**Oryza sativa LOC_Os10g42420 (GTPase activating protein, putative, expressed)**

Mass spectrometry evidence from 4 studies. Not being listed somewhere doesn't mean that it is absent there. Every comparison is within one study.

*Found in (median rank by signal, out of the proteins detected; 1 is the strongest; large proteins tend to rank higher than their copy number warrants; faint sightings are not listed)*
leaf: rank 1700 of 4500 (2 studies, 1600 to 1900)
anther: rank 1200 of 2000 (1 study)
seedling: rank 2200 of 4200 (1 study)